**Homo sapiens AGPS Alkyldihydroxyacetonephosphate synthase, peroxisomal (entries 1 to 248 of 994)**

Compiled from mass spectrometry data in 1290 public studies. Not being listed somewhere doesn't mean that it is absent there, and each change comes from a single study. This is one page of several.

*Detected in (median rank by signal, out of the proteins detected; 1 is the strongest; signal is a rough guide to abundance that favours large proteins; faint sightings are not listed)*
SU.86.86 cells | no. 260 of 7900 (1 study)
RH36 cells | no. 240 of 4300 (1 study)
N/TERT-1 keratinocytes | no. 310 of 6900 (1 study)
Huh7 cells (Homo sapiens with MERS coronavirus) | no. 320 of 6900 (1 study)
proximal tubular epithelial cells | no. 310 of 6400 (1 study)
giant cell tumor of bone cells | no. 340 of 7000 (1 study)
low-grade serous ovarian cancer cells | no. 240 of 3400 (1 study)
cervical squamous cell carcinoma cells | no. 360 of 6300 (1 study)
SW1710 cells | no. 230 of 2500 (1 study)
VM-Cub-1 cells | no. 220 of 2400 (1 study)
HBLAK cells | no. 220 of 2400 (1 study)
SF188 cells | no. 250 of 2800 (1 study)
NUGC-4 cells | no. 240 of 2300 (1 study)
KYSE-270 cells | no. 460 of 8300 (1 study)
U1 cells (Homo sapiens with Human immunodeficiency virus 1) | no. 420 of 6400 (1 study)
urothelial tumoroids | no. 330 of 3800 (1 study)
SaOS-2 cells | no. 470 of 7000 (1 study)
Huh7 cells (Homo sapiens with SARS coronavirus) | no. 450 of 6500 (1 study)
testis | no. 360 of 3900 (2 studies)
A549 cells (Homo sapiens with Human adenovirus C serotype 5) | no. 450 of 5600 (1 study)
LS180 cells | no. 620 of 11000 (1 study)
K029A cells | no. 510 of 6600 (1 study)
ERα-CALUX cells | no. 440 of 4700 (1 study)
bladder cancer cell lines | no. 460 of 4900 (1 study)
SNU-C5 cells (Homo sapiens with Escherichia coli) | no. 640 of 9100 (1 study)
bone marrow stromal stem cells | no. 410 of 3700 (1 study)
acute myeloid leukemia cells | no. 440 of 4300 (1 study)
cultured breast cell line | no. 570 of 6900 (1 study)
H4 cells | no. 500 of 5100 (1 study)
HCCLM3 cells | no. 530 of 5800 (1 study)
urothelial tumor cells | no. 430 of 3700 (1 study)
LS1034 cells | no. 630 of 7900 (1 study)
Huh7 cells | no. 590 of 6900 (13 studies, middle half 380 to 900)
iPSC-derived neuronal cells | no. 620 of 7600 (1 study)
SNU-C5 cells | no. 640 of 8000 (1 study)
TT cells | no. 650 of 8100 (1 study)
Huh7 cells (Homo sapiens with Severe acute respiratory syndrome coronavirus 2) | no. 560 of 5900 (2 studies, 370 to 740)
ML-2 cells | no. 560 of 5800 (1 study)
OVCAR-3 cells | no. 630 of 7300 (3 studies, 580 to 1400)
PLB-985 cells | no. 580 of 5900 (1 study)
1411H cells | no. 340 of 2100 (1 study)
HSMM-C3 cells | no. 490 of 4100 (1 study)
enteroids | no. 600 of 6300 (1 study)
bronchoalveolar lavage fluid | no. 520 of 4600 (1 study)
HL-60 cells | no. 520 of 4600 (6 studies, 430 to 2300)
RMG-1 cells | no. 400 of 2500 (1 study)
cultured cancer cells | no. 720 of 8300 (1 study)
low-density neutrophils | no. 450 of 3200 (1 study)
293T cells (Homo sapiens with Severe acute respiratory syndrome coronavirus 2) | no. 690 of 7600 (1 study)
Flp-In T-REx 293 cells | no. 730 of 8300 (1 study)
Hep3B2.1-7 cells | no. 650 of 6600 (1 study)
RD cells | no. 710 of 7700 (2 studies, 490 to 930)
SK-OV-3 cells | no. 530 of 4400 (4 studies, 290 to 970)
A549 cells (Homo sapiens with Simian adenovirus Y25 with Severe acute respiratory syndrome coronavirus 2) | no. 650 of 6400 (1 study)
OV231 cells | no. 680 of 7200 (1 study)
SKM-1 cells | no. 650 of 6000 (1 study)
COR-L24 cells | no. 770 of 8500 (1 study)
SK-MEL-239 cells | no. 580 of 4700 (1 study)
NB4 cells | no. 590 of 4900 (2 studies, 560 to 630)
BxPC-3 cells | no. 490 of 3300 (3 studies, 480 to 1000)
Caco-2 cells (Homo sapiens with Severe acute respiratory syndrome coronavirus 2) | no. 610 of 5100 (4 studies, 480 to 690)
HEK293T cells (Homo sapiens with Severe acute respiratory syndrome coronavirus 2) | no. 630 of 5200 (1 study)
internal thoracic artery endothelial cells | no. 480 of 3000 (1 study)
TEX cells | no. 720 of 6800 (1 study)
PEO1 cells | no. 700 of 6300 (1 study)
valve interstitial cells | no. 770 of 7600 (1 study)
SW1990 cells | no. 740 of 7000 (1 study)
LM3 cells | no. 640 of 5300 (1 study)
SK-MEL-28 cells | no. 740 of 7000 (2 studies, 700 to 780)
PSN1 cells | no. 840 of 8900 (1 study)
KG-1 cells | no. 690 of 6000 (1 study)
SW480 and SW620 cells | no. 540 of 3700 (1 study)
fibroblasts (Homo sapiens with Human betaherpesvirus 5) | no. 740 of 6900 (1 study)
D283 Med cells | no. 880 of 9600 (1 study)
CuFi-5 cells | no. 540 of 3700 (1 study)
endothelial cells | no. 600 of 4300 (1 study)
HaCaT cells (Homo sapiens with Human alphaherpesvirus 1) | no. 690 of 5800 (1 study)
glioblastoma stem cells | no. 490 of 2900 (2 studies, 350 to 640)
myospheres | no. 450 of 2500 (1 study)
triple-negative breast cancer cells | no. 440 of 2300 (1 study)
MDA-MB-435 cells | no. 420 of 2000 (1 study)
soleus muscle | no. 640 of 4700 (2 studies, 400 to 880)
OCI-AML5 cells | no. 710 of 5900 (1 study)
U937 cells | no. 690 of 5400 (6 studies, 580 to 1500)
Calu-3 cells | no. 810 of 7400 (2 studies, 330 to 1300)
WM239A cells | no. 800 of 7200 (1 study)
THP-1 macrophages (Homo sapiens with Vaccinia virus) | no. 810 of 7200 (1 study)
SKOV3-IP1 cells | no. 770 of 6300 (1 study)
U2OS cells | no. 680 of 4800 (20 studies, middle half 440 to 820)
HFE145 cells | no. 480 of 2400 (1 study)
SNU-423 cells | no. 790 of 6600 (1 study)
C-28/I2 cells | no. 600 of 3800 (1 study)
Caco-2 cells | no. 660 of 4500 (7 studies, 460 to 1500)
intestinal epithelial cell monolayers | no. 730 of 5500 (1 study)
gastric cancer cell lines | no. 860 of 7500 (1 study)
NCI-H838 cells | no. 560 of 3100 (1 study)
THP-1 cells (Homo sapiens with Semliki Forest virus) | no. 700 of 4900 (1 study)
MKN45 cells | no. 500 of 2400 (1 study)
JHOC-5 cells | no. 830 of 6900 (2 studies, 800 to 870)
patient-derived tumoroids | no. 820 of 6600 (1 study)
Kasumi-1 cells | no. 730 of 5200 (2 studies, 720 to 740)
HFFF-TERT fibroblasts (Homo sapiens with Human betaherpesvirus 5) | no. 850 of 7000 (2 studies, 750 to 950)
iPSC-derived endothelial cells | no. 840 of 6700 (1 study)
ovarian clear cell carcinoma cells | no. 810 of 6100 (1 study)
ABC-1 cells | no. 600 of 3300 (1 study)
iPSC-derived neural cells | no. 940 of 8300 (1 study)
293T cells | no. 770 of 5400 (2 studies, 690 to 860)
GAMG cells | no. 890 of 7000 (2 studies, 450 to 1300)
SK-N-SH cells (Homo sapiens with Severe acute respiratory syndrome coronavirus 2) | no. 720 of 4600 (1 study)
SW620 cells | no. 860 of 6500 (5 studies, 490 to 1600)
LS174T cells | no. 740 of 4700 (2 studies, 620 to 860)
peripheral blood AML blasts | no. 810 of 5500 (1 study)
bile duct | no. 740 of 4600 (1 study)
A549 cells (Homo sapiens with Influenza B virus) | no. 790 of 5300 (1 study)
kidney tubular epithelial cells | no. 1000 of 9200 (1 study)
T-ALL cells | no. 760 of 4800 (2 studies, 600 to 910)
U251 cells | no. 810 of 5400 (3 studies, 490 to 2300)
GP2d cells | no. 860 of 6200 (1 study)
renal proximal tubular epithelial cells (Homo sapiens with BK polyomavirus) | no. 950 of 7500 (1 study)
renal proximal tubular epithelial cells | no. 960 of 7500 (1 study)
coronary artery endothelial cells | no. 610 of 3100 (3 studies, 510 to 1800)
BT-20 cells | no. 860 of 6000 (2 studies, 430 to 1300)
stem cell-derived cerebral organoids | no. 830 of 5600 (1 study)
Mono-Mac-6 cells | no. 860 of 6000 (1 study)
NCI-H1568 cells | no. 940 of 7200 (1 study)
BPH1 cells | no. 440 of 1600 (1 study)
OCI-AML2 cells | no. 810 of 5200 (2 studies, 810 to 820)
SIG-M5 cells | no. 860 of 5800 (1 study)
embryonic stem cells | no. 950 of 7100 (6 studies, 710 to 2000)
GSC456 glioblastoma stem cells | no. 940 of 7000 (1 study)
A549 cells | no. 890 of 6200 (30 studies, middle half 710 to 1100)
peripheral blood leukemia cells | no. 850 of 5600 (3 studies, 770 to 900)
MM6 cells | no. 870 of 5900 (1 study)
cancer cell lines | no. 950 of 6900 (2 studies, 710 to 1200)
A549 cells (Homo sapiens with Influenza A virus) | no. 960 of 7100 (4 studies, 880 to 1000)
osteosarcoma cells | no. 960 of 7100 (1 study)
KBM-7 cells | no. 1000 of 7500 (1 study)
1321N1 cells | no. 1200 of 11000 (1 study)
CD4+ T cells | no. 1000 of 7700 (2 studies, 500 to 1500)
OCI cells | no. 620 of 2900 (1 study)
EOL-1 cells | no. 880 of 5900 (1 study)
Panc 10.05 cells | no. 860 of 5500 (1 study)
NALM-6 cells | no. 1000 of 8100 (1 study)
1BR3-hTERT cells | no. 1000 of 7400 (1 study)
EA.hy926 cells | no. 1000 of 7900 (2 studies, 800 to 1300)
DU145 cells | no. 930 of 6200 (2 studies, 750 to 1100)
neuroepithelial stem cells | no. 670 of 3200 (1 study)
Calu-3 cells (Homo sapiens with Severe acute respiratory syndrome coronavirus 2) | no. 1000 of 7400 (4 studies, 480 to 1300)
lung microvascular endothelial cells | no. 800 of 4600 (1 study)
induced hepatocytes | no. 910 of 5900 (1 study)
HUVEC-CS cells | no. 920 of 5900 (1 study)
A549-ACE2 cells | no. 900 of 5700 (3 studies, 450 to 1000)
NCH82 cells | no. 610 of 2600 (1 study)
PL-21 cells | no. 920 of 5700 (1 study)
luminal progenitor cells | no. 920 of 5800 (1 study)
cardiac microtissue | no. 700 of 3300 (1 study)
T24 cells | no. 920 of 5700 (3 studies, 590 to 1500)
SCaBER cells | no. 890 of 5400 (1 study)
SGBS preadipocytes | no. 620 of 2600 (1 study)
monocyte-derived macrophages | no. 760 of 3900 (10 studies, middle half 600 to 920)
451Lu cells | no. 780 of 4000 (1 study)
A549-ACE2 cells (Homo sapiens with Severe acute respiratory syndrome coronavirus 2) | no. 930 of 5700 (3 studies, 490 to 1000)
AML cells | no. 940 of 5800 (4 studies, 750 to 2100)
LOUCY cells | no. 750 of 3600 (1 study)
LM2 cells | no. 1100 of 7400 (1 study)
THP-1 cells | no. 830 of 4400 (19 studies, middle half 650 to 1000)
AML blasts | no. 940 of 5800 (2 studies, 900 to 990)
SUM159PT cells | no. 930 of 5600 (6 studies, 520 to 1400)
CCRF-CEM cells | no. 760 of 3600 (1 study)
NCI-H23 cells | no. 980 of 6100 (2 studies, 580 to 1400)
QBI-293 cells | no. 1100 of 7000 (1 study)
intestine | no. 640 of 2600 (1 study)
colorectal cancer organoids | no. 1000 of 6200 (3 studies, 980 to 1400)
143B cells | no. 850 of 4500 (1 study)
HCT116 cells | no. 920 of 5300 (33 studies, middle half 770 to 1200)
macrophages | no. 770 of 3600 (2 studies, 700 to 830)
iPS cells | no. 740 of 3400 (5 studies, 500 to 1300)
CHME3 cells | no. 780 of 3800 (1 study)
SET-2 cells | no. 980 of 5900 (1 study)
hepatic stellate cells | no. 1000 of 6400 (1 study)
ACHN cells | no. 750 of 3400 (1 study)
brain microvascular endothelial cells | no. 900 of 4900 (5 studies, 760 to 1000)
OKF6/TERT1 cells | no. 830 of 4100 (1 study)
amniotic fluid cells | no. 670 of 2700 (1 study)
RKO cells | no. 970 of 5600 (8 studies, middle half 910 to 1100)
placenta barrier model | no. 1100 of 7000 (1 study)
monocyte-derived mature dendritic cells (Homo sapiens with Human alphaherpesvirus 2) | no. 810 of 3900 (1 study)
embryoid bodies | no. 1100 of 7200 (1 study)
bronchial epithelial cells (Homo sapiens with Severe acute respiratory syndrome coronavirus 2) | no. 950 of 5400 (1 study)
KG-1a cells | no. 1000 of 6000 (1 study)
lymphoma cell lines | no. 1200 of 9100 (1 study)
H292 cells | no. 540 of 1700 (1 study)
MOLT-16 cells | no. 760 of 3400 (1 study)
pancreatic cancer cells | no. 1000 of 6300 (3 studies, 900 to 1300)
LUHMES cells | no. 910 of 4700 (2 studies, 650 to 1200)
MOLM-13 cells | no. 920 of 4800 (4 studies, 380 to 2300)
HAP1 cells | no. 1100 of 7000 (12 studies, middle half 910 to 1600)
Expi293F cells | no. 770 of 3400 (1 study)
monocytes (Homo sapiens with Zika virus) | no. 710 of 2800 (1 study)
THP-1 macrophages | no. 920 of 4800 (8 studies, middle half 820 to 1400)
HEL92.1.7 cells | no. 1000 of 5800 (1 study)
urothelial cells | no. 1200 of 7500 (1 study)
bronchial epithelial cells (Homo sapiens with Severe acute respiratory syndrome-related coronavirus) | no. 980 of 5400 (1 study)
MEL202 R625G-DEG cells | no. 1200 of 7900 (1 study)
MV4-11 cells | no. 1100 of 6300 (6 studies, 780 to 1300)
RS4;11 cells | no. 1000 of 5800 (1 study)
urothelial cells (Homo sapiens with BK polyomavirus) | no. 1200 of 7500 (1 study)
MOLT-4 cells | no. 1000 of 5600 (2 studies, 920 to 1100)
HUVEC | no. 1000 of 6000 (7 studies, 270 to 2200)
HT-29 cells | no. 1100 of 7100 (6 studies, 610 to 1700)
skin mast cells | no. 730 of 2900 (1 study)
low-grade serous ovarian carcinoma cell lines | no. 1000 of 5500 (1 study)
Hs 578T cells | no. 1000 of 5600 (2 studies, 460 to 1600)
monocyte-derived mature dendritic cells | no. 850 of 3900 (1 study)
UT-7 cells | no. 1000 of 5900 (1 study)
SK-N-BE(2) cells (Homo sapiens with Human alphaherpesvirus 3) | no. 1000 of 5600 (1 study)
induced pluripotent stem cells | no. 1100 of 7000 (20 studies, middle half 850 to 1300)
jejunal enteroids | no. 1100 of 6700 (1 study)
SW480 cells | no. 1100 of 6700 (8 studies, middle half 850 to 1400)
HT-1080 cells | no. 980 of 5000 (5 studies, 580 to 1600)
OE33 cells | no. 930 of 4600 (2 studies, 900 to 960)
SK-N-BE(2) cells | no. 1100 of 6600 (2 studies, 1100 to 1200)
N/TERT keratinocytes | no. 950 of 4700 (1 study)
liver sinusoidal endothelial cells | no. 1100 of 6800 (1 study)
iPSC-derived cortical neurons | no. 1000 of 5500 (2 studies, 330 to 1700)
mesenchymal stem cells | no. 960 of 4800 (4 studies, 840 to 1400)
PEER cells | no. 810 of 3400 (1 study)
liver spheroids | no. 850 of 3700 (2 studies, 800 to 890)
iPSC-derived astrocytes | no. 1200 of 6800 (4 studies, 670 to 2200)
MDA-MB-231 cells | no. 940 of 4500 (37 studies, middle half 760 to 1300)
P12-ICHIKAWA cells | no. 810 of 3300 (1 study)
HPAC cells | no. 920 of 4300 (2 studies, 880 to 960)
mature monocyte-derived dendritic cells | no. 870 of 3800 (1 study)
cortical organoids | no. 990 of 4900 (4 studies, 770 to 1300)
fibroblasts (Homo sapiens with human cytomegalovirus) | no. 1200 of 6600 (1 study)
A673 cells | no. 1100 of 5900 (2 studies, 1000 to 1200)
A1847 cells | no. 950 of 4400 (1 study)
A549-ACE2 cells (Homo sapiens with Severe acute respiratory syndrome-related coronavirus) | no. 1100 of 5700 (1 study)
SiHa cells (Homo sapiens with Human papillomavirus type 16) | no. 900 of 3900 (1 study)
RD cells (Homo sapiens with Enterovirus A71) | no. 730 of 2600 (1 study)
H441 cells | no. 1200 of 7600 (3 studies, 820 to 1500)
MD55A3 cells | no. 1300 of 7700 (1 study)
HaCaT cells | no. 910 of 3900 (7 studies, 700 to 1500)
pancreatic duct-like organoids | no. 1000 of 5200 (2 studies, 860 to 1200)
lentoid bodies | no. 1400 of 8700 (1 study)
SD-1 cells | no. 1100 of 5700 (1 study)
DLD-1 cells | no. 950 of 4200 (8 studies, middle half 830 to 970)
PC-3 cells | no. 1200 of 6400 (9 studies, middle half 1100 to 1700)